== Ttc36 (Tetratricopeptide repeat protein 36) in Rattus norvegicus ==

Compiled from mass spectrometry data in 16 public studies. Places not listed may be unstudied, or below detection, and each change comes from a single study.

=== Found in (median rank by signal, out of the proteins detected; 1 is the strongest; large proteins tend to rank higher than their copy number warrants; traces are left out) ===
  kidney tubules [rank 1100 of 5900 (1 study)]
  kidney [rank 920 of 4000 (6 studies, 710 to 1400)]
  liver [rank 900 of 3300 (12 studies, middle half 590 to 1100)]
  glomerulus [rank 2300 of 6200 (1 study)]
  urine [rank 1300 of 1900 (1 study)]
  primary hepatocytes [rank 1400 of 2200 (1 study)]

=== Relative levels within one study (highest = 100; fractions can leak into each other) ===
  liver 100, kidney 30
  kidney 100

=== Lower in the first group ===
  liver of adult female Wistar rats; pregnancy (day 18 of gestation) vs non-pregnant: 1.7x (n=7)

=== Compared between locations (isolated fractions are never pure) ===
  Rattus norvegicus; brain vs liver: quantified only in liver (n=3)
  Rattus norvegicus; kidney vs lung: quantified only in kidney (n=8, technical repeats)
  Rattus norvegicus; kidney vs liver: 1.7x lower (n=3)
  Rattus norvegicus; tubules vs glomeruli, after ex vivo perifusion: 4.3x higher (n=3)
  Rattus norvegicus; liver vs brain: quantified only in liver (n=8, technical repeats)
  Rattus norvegicus; lung vs kidney: quantified only in kidney (n=4)
  Rattus norvegicus; testis vs liver, both fresh frozen: quantified only in liver frozen (n=4)
  Rattus norvegicus; testis vs kidney: quantified only in kidney (n=4)
  Rattus norvegicus; testis vs liver: quantified only in liver (n=3)